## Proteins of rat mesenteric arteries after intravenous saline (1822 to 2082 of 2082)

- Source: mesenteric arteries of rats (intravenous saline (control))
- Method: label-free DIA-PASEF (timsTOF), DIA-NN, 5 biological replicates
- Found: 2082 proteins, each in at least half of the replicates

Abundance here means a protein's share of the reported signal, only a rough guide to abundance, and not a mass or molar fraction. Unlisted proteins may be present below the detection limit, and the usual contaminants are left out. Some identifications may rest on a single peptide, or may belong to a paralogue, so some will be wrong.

- Lypla1, Acyl-protein thioesterase 1 [P70470] — 51 ppm, seen in 4 of 5
- Ap2b1, AP-2 complex subunit beta [P62944] — 50 ppm, seen in 4 of 5
- Yap1, Transcriptional coactivator YAP1 [Q2EJA0] — 50 ppm, seen in 4 of 5
- Bag5, BAG family molecular chaperone regulator 5 [Q5QJC9] — 50 ppm, seen in 3 of 5
- Mapre1, Microtubule-associated protein RP/EB family member 1 [Q66HR2] — 50 ppm, seen in 4 of 5
- Copg1, Coatomer subunit gamma-1 [Q4AEF8] — 50 ppm, seen in 3 of 5
- Ppp4r1, Serine/threonine-protein phosphatase 4 regulatory subunit 1 [Q8VI02] — 50 ppm, seen in 4 of 5
- Plcb1, 1-phosphatidylinositol 4,5-bisphosphate phosphodiesterase beta-1 [P10687] — 50 ppm, seen in 3 of 5
- Mocs3 — 50 ppm, seen in 3 of 5
- Fmo1, Flavin-containing monooxygenase 1 [P36365] — 50 ppm, seen in 4 of 5
- Dchs1, Protocadherin-16 [D4ACX8] — 50 ppm
- Sdf4, 45 kDa calcium-binding protein [Q91ZS3] — 50 ppm, seen in 3 of 5
- Dnajc3, DnaJ homolog subfamily C member 3 [Q9R0T3] — 50 ppm, seen in 4 of 5
- Nat1, Arylamine N-acetyltransferase 1 [P50297] — 49 ppm
- Hnrnpa1, Heterogeneous nuclear ribonucleoprotein A1 [P04256] — 49 ppm, seen in 3 of 5
- Snap29, Synaptosomal-associated protein 29 [Q9Z2P6] — 49 ppm, seen in 3 of 5
- Gnai1, Guanine nucleotide-binding protein G(i) subunit alpha-1 [P10824] — 49 ppm, seen in 3 of 5
- Ago3 — 49 ppm, seen in 4 of 5
- Hck, Tyrosine-protein kinase HCK [P50545] — 49 ppm, seen in 4 of 5
- Ddx17 — 48 ppm, seen in 3 of 5
- Gcn1 — 48 ppm, seen in 3 of 5
- Cadm3, Cell adhesion molecule 3 [Q1WIM3] — 48 ppm, seen in 4 of 5
- Tmem168, Transmembrane protein 168 [Q5PQM0] — 48 ppm, seen in 4 of 5
- Ppp2r5a — 48 ppm, seen in 4 of 5
- Ppib, Peptidyl-prolyl cis-trans isomerase B [P24368] — 48 ppm, seen in 3 of 5
- Usp14 — 48 ppm, seen in 3 of 5
- Csnk2a1, Casein kinase II subunit alpha [P19139] — 48 ppm, seen in 3 of 5
- Abcb8, Mitochondrial potassium channel ATP-binding subunit [Q5RKI8] — 48 ppm, seen in 4 of 5
- Atp1b3, Sodium/potassium-transporting ATPase subunit beta-3 [Q63377] — 48 ppm, seen in 4 of 5
- ENSRNOG00000002423 — 47 ppm
- Efhd1 — 47 ppm
- Rab23 — 47 ppm, seen in 4 of 5
- U2surp — 47 ppm, seen in 3 of 5
- Bdh1, D-beta-hydroxybutyrate dehydrogenase, mitochondrial [P29147] — 47 ppm, seen in 3 of 5
- Trip12, E3 ubiquitin-protein ligase TRIP12 [F1LP64] — 47 ppm, seen in 3 of 5
- Crim1 — 47 ppm, seen in 3 of 5
- Klc2 — 46 ppm, seen in 4 of 5
- Phyhd1, Phytanoyl-CoA dioxygenase domain-containing protein 1 [Q5BJP9] — 46 ppm, seen in 3 of 5
- Rplp1, Large ribosomal subunit protein P1 [P19944] — 46 ppm, seen in 4 of 5
- Prpf3 — 46 ppm, seen in 3 of 5
- Stmn2, Stathmin-2 [P21818] — 46 ppm
- Ubqln4 — 45 ppm, seen in 3 of 5
- Tbc1d1 — 45 ppm
- Drg2 — 45 ppm, seen in 3 of 5
- Slc27a3 — 45 ppm, seen in 4 of 5
- Ipo9 — 45 ppm, seen in 4 of 5
- Eif2ak2, Interferon-induced, double-stranded RNA-activated protein kinase [Q63184] — 45 ppm, seen in 3 of 5
- Cuta, Protein CutA [Q6MGD0] — 45 ppm, seen in 3 of 5
- Mat1a, S-adenosylmethionine synthase isoform type-1 [P13444] — 45 ppm, seen in 3 of 5
- Rab21, Ras-related protein Rab-21 [Q6AXT5] — 44 ppm
- Hdgfl2, Hepatoma-derived growth factor-related protein 2 [Q925G1] — 44 ppm, seen in 3 of 5
- Trap1, Heat shock protein 75 kDa, mitochondrial [Q5XHZ0] — 44 ppm, seen in 3 of 5
- Hnrnpa3, Heterogeneous nuclear ribonucleoprotein A3 [Q6URK4] — 44 ppm, seen in 4 of 5
- Naxd, ATP-dependent (S)-NAD(P)H-hydrate dehydratase [D4AAT7] — 44 ppm, seen in 4 of 5
- Prkd2, Serine/threonine-protein kinase D2 [Q5XIS9] — 44 ppm, seen in 4 of 5
- Crmp1, Dihydropyrimidinase-related protein 1 [Q62950] — 44 ppm, seen in 4 of 5
- Exoc1 — 43 ppm, seen in 3 of 5
- Gps1, COP9 signalosome complex subunit 1 [P97834] — 43 ppm
- Chp1, Calcineurin B homologous protein 1 [P61023] — 43 ppm, seen in 3 of 5
- Ppp1r11, E3 ubiquitin-protein ligase PPP1R11 [Q6MFY6] — 43 ppm
- Emb, Embigin [O88775] — 43 ppm
- Synj2bp, Synaptojanin-2-binding protein [Q9WVJ4] — 43 ppm, seen in 3 of 5
- Gfm2, Ribosome-releasing factor 2, mitochondrial [Q5BJP6] — 43 ppm, seen in 4 of 5
- Spr, Sepiapterin reductase [P18297] — 43 ppm, seen in 4 of 5
- Agap1 — 43 ppm, seen in 4 of 5
- Pgm2 — 43 ppm, seen in 3 of 5
- Ppp1r7, Protein phosphatase 1 regulatory subunit 7 [Q5HZV9] — 43 ppm, seen in 4 of 5
- Mtss2 — 43 ppm, seen in 3 of 5
- Igfbp5, Insulin-like growth factor-binding protein 5 [P24594] — 43 ppm, seen in 4 of 5
- Clic4, Chloride intracellular channel protein 4 [Q9Z0W7] — 43 ppm, seen in 3 of 5
- Ddhd2 — 43 ppm, seen in 3 of 5
- Arhgef17 — 42 ppm, seen in 3 of 5
- Fut11, GDP-fucose protein O-fucosyltransferase 4 [Q68FV3] — 42 ppm
- P2rx7, P2X purinoceptor 7 [Q64663] — 42 ppm, seen in 3 of 5
- Ppcs — 42 ppm, seen in 3 of 5
- Ddx39b, Spliceosome RNA helicase Ddx39b [Q63413] — 42 ppm, seen in 4 of 5
- Plgrkt, Plasminogen receptor (KT) [D4ACN8] — 41 ppm, seen in 4 of 5
- Pbdc1 — 41 ppm, seen in 4 of 5
- Casp3, Caspase-3 [P55213] — 41 ppm, seen in 3 of 5
- Ppig, Peptidyl-prolyl cis-trans isomerase G [O55035] — 41 ppm, seen in 4 of 5
- Mrpl13 — 41 ppm
- Galns, N-acetylgalactosamine-6-sulfatase [Q32KJ6] — 41 ppm, seen in 4 of 5
- Bin2, Bridging integrator 2 [Q68FR2] — 41 ppm, seen in 3 of 5
- Rpl18, Large ribosomal subunit protein eL18 [P12001] — 41 ppm, seen in 3 of 5
- Ptpra, Receptor-type tyrosine-protein phosphatase alpha [Q03348] — 40 ppm, seen in 4 of 5
- Elp1, Elongator complex protein 1 [Q8VHU4] — 40 ppm
- Lamtor1, Ragulator complex protein LAMTOR1 [Q6P791] — 40 ppm, seen in 3 of 5
- ENSRNOG00000055942 — 40 ppm, seen in 3 of 5
- C1qbp, Complement component 1 Q subcomponent-binding protein, mitochondrial [O35796] — 40 ppm, seen in 3 of 5
- Fstl1, Follistatin-related protein 1 [Q62632] — 40 ppm, seen in 3 of 5
- Mia2 — 40 ppm, seen in 3 of 5
- Rnf7 — 40 ppm, seen in 4 of 5
- Trappc1, Trafficking protein particle complex subunit 1 [Q2KMM2] — 40 ppm, seen in 3 of 5
- Fnbp1, Formin-binding protein 1 [Q8R511] — 39 ppm, seen in 4 of 5
- Psme1, Proteasome activator complex subunit 1 [Q63797] — 39 ppm, seen in 3 of 5
- Gmppb — 39 ppm, seen in 3 of 5
- Cpt2, Carnitine O-palmitoyltransferase 2, mitochondrial [P18886] — 39 ppm, seen in 3 of 5
- Shank3, SH3 and multiple ankyrin repeat domains protein 3 [Q9JLU4] — 39 ppm
- Jagn1, Protein jagunal homolog 1 [Q4KM64] — 39 ppm, seen in 3 of 5
- Pcp4l1 — 39 ppm, seen in 3 of 5
- Abcf1, ATP-binding cassette sub-family F member 1 [Q6MG08] — 39 ppm, seen in 3 of 5
- Ahsg, Alpha-2-HS-glycoprotein [P24090] — 38 ppm, seen in 4 of 5
- Snx1, Sorting nexin-1 [Q99N27] — 38 ppm, seen in 4 of 5
- Thtpa, Thiamine-triphosphatase [Q8CGV7] — 38 ppm, seen in 4 of 5
- Aspdh, Aspartate dehydrogenase domain-containing protein [Q5I0J9] — 38 ppm, seen in 4 of 5
- Cbx3 — 38 ppm, seen in 4 of 5
- Tmub1, Transmembrane and ubiquitin-like domain-containing protein 1 [Q53AQ4] — 38 ppm
- Uaca — 37 ppm, seen in 3 of 5
- Adgrl2, Adhesion G protein-coupled receptor L2 [O88923] — 37 ppm, seen in 4 of 5
- Twsg1 — 37 ppm, seen in 4 of 5
- Strip1 — 37 ppm, seen in 3 of 5
- Scn7a, Sodium channel protein type 7 subunit alpha [F1LQQ7] — 37 ppm, seen in 4 of 5
- Luzp1, Leucine zipper protein 1 [Q9ESV1] — 37 ppm, seen in 4 of 5
- Gspt1 — 37 ppm, seen in 4 of 5
- Elp2, Elongator complex protein 2 [Q496Z0] — 36 ppm, seen in 4 of 5
- Nlrx1, NLR family member X1 [Q5FVQ8] — 36 ppm, seen in 3 of 5
- Me3 — 36 ppm, seen in 3 of 5
- Serp1, Stress-associated endoplasmic reticulum protein 1 [Q9R2C1] — 36 ppm, seen in 3 of 5
- Pdcd6, Programmed cell death protein 6 [G3V7W1] — 36 ppm, seen in 3 of 5
- ENSRNOG00000057826 — 36 ppm, seen in 4 of 5
- Slc25a10, Mitochondrial dicarboxylate carrier [O89035] — 36 ppm, seen in 3 of 5
- Shc1, SHC-transforming protein 1 [Q5M824] — 36 ppm, seen in 3 of 5
- Synj1, Synaptojanin-1 [Q62910] — 36 ppm, seen in 3 of 5
- Lyrm4 — 36 ppm, seen in 3 of 5
- Zbtb8os — 35 ppm, seen in 3 of 5
- Psmd13, 26S proteasome non-ATPase regulatory subunit 13 [B0BN93] — 35 ppm, seen in 4 of 5
- Tbcd — 35 ppm, seen in 3 of 5
- Pcsk6, Proprotein convertase subtilisin/kexin type 6 [Q63415] — 35 ppm, seen in 3 of 5
- Ppp2r5d — 35 ppm, seen in 3 of 5
- Ank3, Ankyrin-3 [O70511] — 35 ppm, seen in 3 of 5
- Poldip2 — 35 ppm, seen in 3 of 5
- Vamp3, Vesicle-associated membrane protein 3 [P63025] — 35 ppm
- Scarb1, Scavenger receptor class B member 1 [P97943] — 35 ppm, seen in 3 of 5
- Supt5h — 34 ppm, seen in 4 of 5
- Dazap1 — 34 ppm, seen in 3 of 5
- Tmem258b, Dolichyl-diphosphooligosaccharide-protein glycosyltransferase subunit TMEM258 — 34 ppm, seen in 3 of 5
- Prkra, Interferon-inducible double-stranded RNA-dependent protein kinase activator A [Q4V8C7] — 34 ppm, seen in 3 of 5
- Snrnp200, U5 small nuclear ribonucleoprotein 200 kDa helicase [F1LNJ2] — 34 ppm, seen in 3 of 5
- Impdh1, Inosine-5'-monophosphate dehydrogenase 1 [D3ZLZ7] — 34 ppm, seen in 3 of 5
- Mindy1, Ubiquitin carboxyl-terminal hydrolase MINDY-1 [Q5BJQ2] — 34 ppm, seen in 3 of 5
- Scarb2, Lysosome membrane protein 2 [P27615] — 34 ppm, seen in 3 of 5
- Celf1, CUGBP Elav-like family member 1 [Q4QQT3] — 34 ppm, seen in 3 of 5
- Dek, Protein DEK [Q6AXS3] — 33 ppm, seen in 3 of 5
- Ephb2 — 33 ppm, seen in 4 of 5
- Adam23 — 33 ppm, seen in 3 of 5
- Itga9 — 33 ppm, seen in 4 of 5
- Ppt1, Palmitoyl-protein thioesterase 1 [P45479] — 33 ppm, seen in 3 of 5
- Raver1, Ribonucleoprotein PTB-binding 1 [Q5XI28] — 33 ppm, seen in 4 of 5
- ENSRNOG00000034190 — 33 ppm, seen in 3 of 5
- Adh5, Alcohol dehydrogenase class-3 [P12711] — 33 ppm, seen in 3 of 5
- Dnmbp, Dynamin-binding protein [M0R4F8] — 33 ppm
- Hbp1, HMG box-containing protein 1 [Q62661] — 33 ppm, seen in 4 of 5
- Tsnax, Translin-associated protein X [Q9JHB5] — 32 ppm, seen in 3 of 5
- Wasl, Actin nucleation-promoting factor WASL [O08816] — 32 ppm, seen in 4 of 5
- Golm1 — 32 ppm, seen in 3 of 5
- Lrrc58 — 32 ppm, seen in 4 of 5
- Rela, Transcription factor p65 [Q7TQN4] — 32 ppm, seen in 3 of 5
- Ppl — 32 ppm, seen in 3 of 5
- Rasl12 — 32 ppm, seen in 3 of 5
- Ddx3x — 31 ppm, seen in 3 of 5
- Ccdc43, Coiled-coil domain-containing protein 43 [Q5BK07] — 31 ppm, seen in 3 of 5
- Ranbp9 — 31 ppm, seen in 4 of 5
- Nfkb2 — 31 ppm, seen in 3 of 5
- Abraxas2 — 31 ppm, seen in 3 of 5
- Klc1, Kinesin light chain 1 [P37285] — 31 ppm, seen in 3 of 5
- Fem1a, Protein fem-1 homolog A [Q4V890] — 31 ppm, seen in 3 of 5
- Rabgef1 — 31 ppm, seen in 4 of 5
- LOC100361907 — 31 ppm, seen in 3 of 5
- Abhd5, 1-acylglycerol-3-phosphate O-acyltransferase ABHD5 [Q6QA69] — 30 ppm, seen in 4 of 5
- Hbs1l, HBS1-like protein [Q6AXM7] — 30 ppm, seen in 4 of 5
- Lrch1 — 30 ppm
- Ece1, Endothelin-converting enzyme 1 [P42893] — 30 ppm, seen in 3 of 5
- Usp10, Ubiquitin carboxyl-terminal hydrolase 10 [Q3KR59] — 30 ppm, seen in 4 of 5
- Fbxl22 — 30 ppm
- Dnajc7 — 30 ppm, seen in 3 of 5
- Plcg2, 1-phosphatidylinositol 4,5-bisphosphate phosphodiesterase gamma-2 [P24135] — 30 ppm, seen in 4 of 5
- Atp4a, Potassium-transporting ATPase alpha chain 1 [P09626] — 29 ppm, seen in 3 of 5
- Il6st, Interleukin-6 receptor subunit beta [P40190] — 29 ppm, seen in 3 of 5
- Srsf4 — 29 ppm, seen in 3 of 5
- Snrpf — 29 ppm, seen in 3 of 5
- Tbck — 28 ppm, seen in 3 of 5
- Stx11 — 28 ppm, seen in 3 of 5
- Soga3 — 28 ppm, seen in 4 of 5
- Stx6, Syntaxin-6 [Q63635] — 28 ppm, seen in 3 of 5
- C4bpa, C4b-binding protein alpha chain [Q63514] — 27 ppm, seen in 3 of 5
- Ppp1r9b, Neurabin-2 [O35274] — 27 ppm, seen in 3 of 5
- Casp1, Caspase-1 [P43527] — 27 ppm, seen in 3 of 5
- ENSRNOG00000056768 — 27 ppm, seen in 3 of 5
- Cox7a2, Cytochrome c oxidase subunit 7A2, mitochondrial [P35171] — 26 ppm, seen in 3 of 5
- Nrp1, Neuropilin-1 [Q9QWJ9] — 26 ppm, seen in 3 of 5
- Zfand6, AN1-type zinc finger protein 6 [Q6DGF4] — 26 ppm, seen in 3 of 5
- Gapvd1 — 26 ppm, seen in 4 of 5
- Homer3, Homer protein homolog 3 [Q9Z2X5] — 26 ppm, seen in 3 of 5
- Stxbp2, Syntaxin-binding protein 2 [Q62753] — 25 ppm, seen in 3 of 5
- Anp32b, Acidic leucine-rich nuclear phosphoprotein 32 family member B [Q9EST6] — 25 ppm, seen in 3 of 5
- Ddx58 — 25 ppm, seen in 3 of 5
- Fabp5, Fatty acid-binding protein 5 [P55053] — 25 ppm, seen in 3 of 5
- Specc1 — 25 ppm, seen in 3 of 5
- Slc44a1, Choline transporter-like protein 1 [Q8VII6] — 25 ppm, seen in 3 of 5
- Hmgn5, High mobility group nucleosome-binding domain-containing protein 5 [B4F777] — 24 ppm, seen in 3 of 5
- Atp5mf, ATP synthase F(0) complex subunit f, mitochondrial [D3ZAF6] — 24 ppm, seen in 3 of 5
- Diaph3, Protein diaphanous homolog 3 [F1LVW7] — 24 ppm, seen in 4 of 5
- Sept4 — 24 ppm, seen in 3 of 5
- Pacsin3 — 24 ppm, seen in 3 of 5
- Rab11fip5 — 24 ppm, seen in 3 of 5
- Twf2 — 24 ppm, seen in 3 of 5
- Araf, Serine/threonine-protein kinase A-Raf [P14056] — 23 ppm, seen in 3 of 5
- Gde1, Glycerophosphodiester phosphodiesterase 1 [Q9JL55] — 23 ppm, seen in 3 of 5
- Stk39, STE20/SPS1-related proline-alanine-rich protein kinase [O88506] — 23 ppm, seen in 3 of 5
- Golgb1 — 22 ppm, seen in 3 of 5
- Deptor — 22 ppm, seen in 3 of 5
- Cers2 — 22 ppm, seen in 4 of 5
- Rab33b — 22 ppm, seen in 3 of 5
- Cbfb — 21 ppm, seen in 3 of 5
- Gfod1 — 21 ppm, seen in 3 of 5
- Csf1r, Macrophage colony-stimulating factor 1 receptor [Q00495] — 21 ppm, seen in 3 of 5
- Commd1 — 21 ppm, seen in 3 of 5
- Coa5 — 21 ppm
- Osbpl9 — 20 ppm, seen in 3 of 5
- ENSRNOG00000003949 — 20 ppm
- Iqsec1, IQ motif and SEC7 domain-containing protein 1 [A0A0G2JUG7] — 20 ppm, seen in 3 of 5
- Osbp — 20 ppm, seen in 3 of 5
- Clu, Clusterin [P05371] — 20 ppm, seen in 3 of 5
- Pip4k2b, Phosphatidylinositol 5-phosphate 4-kinase type-2 beta [O88377] — 20 ppm, seen in 3 of 5
- Trim21 — 19 ppm, seen in 3 of 5
- Swap70 — 19 ppm, seen in 3 of 5
- Stxbp6 — 19 ppm, seen in 3 of 5
- Mettl7a — 18 ppm, seen in 3 of 5
- Cnrip1, CB1 cannabinoid receptor-interacting protein 1 [Q5M7A7] — 18 ppm, seen in 3 of 5
- Hspa4l, Heat shock 70 kDa protein 4L [P83581] — 18 ppm, seen in 3 of 5
- Sdf2l1 — 18 ppm, seen in 3 of 5
- Rab2a, Ras-related protein Rab-2A [P05712] — 17 ppm, seen in 3 of 5
- Chrdl1, Chordin-like protein 1 [Q76LD0] — 17 ppm, seen in 3 of 5
- Ndufb7 — 17 ppm, seen in 3 of 5
- Nhs — 17 ppm, seen in 3 of 5
- Ciao1, Probable cytosolic iron-sulfur protein assembly protein CIAO1 [Q5M7T1] — 17 ppm, seen in 3 of 5
- Ubxn6 — 17 ppm, seen in 3 of 5
- Ppwd1 — 17 ppm, seen in 3 of 5
- Cyp20a1, Cytochrome P450 20A1 [Q6P7D4] — 17 ppm, seen in 3 of 5
- Tmod2, Tropomodulin-2 [P70566] — 16 ppm, seen in 3 of 5
- Bckdhb, 2-oxoisovalerate dehydrogenase subunit beta, mitochondrial [P35738] — 16 ppm, seen in 3 of 5
- Rnf13, E3 ubiquitin-protein ligase RNF13 [Q66HG0] — 16 ppm, seen in 3 of 5
- Pex16 — 15 ppm, seen in 3 of 5
- Plxnb1 — 15 ppm, seen in 3 of 5
- Ndufs7 — 15 ppm, seen in 3 of 5
- Nfib — 15 ppm, seen in 3 of 5
- Ag2, Uncharacterized protein C11orf96 homolog [A8IHN8] — 15 ppm, seen in 3 of 5
- Jak1 — 15 ppm, seen in 3 of 5
- Ssr3, Translocon-associated protein subunit gamma [Q08013] — 15 ppm, seen in 3 of 5
- Ppme1, Protein phosphatase methylesterase 1 [Q4FZT2] — 14 ppm, seen in 3 of 5
- Serpinf2 — 14 ppm, seen in 3 of 5
- Obsl1, Obscurin-like protein 1 [D3ZZ80] — 13 ppm, seen in 3 of 5
- Fryl — 13 ppm, seen in 3 of 5
- Srd5a3, Polyprenal reductase [Q5RJM1] — 12 ppm, seen in 3 of 5
- Trim5 — 12 ppm, seen in 3 of 5
- Gimap4, GTPase IMAP family member 4 [Q8K3K9] — 12 ppm, seen in 3 of 5
- Mrpl18 — 12 ppm, seen in 3 of 5
- Lhfpl6, LHFPL tetraspan subfamily member 6 protein [Q5BJS2] — 12 ppm, seen in 3 of 5
- Tubb4a — 11 ppm, seen in 3 of 5
- Gatad2b — 11 ppm, seen in 3 of 5
- Atg13 — 11 ppm, seen in 3 of 5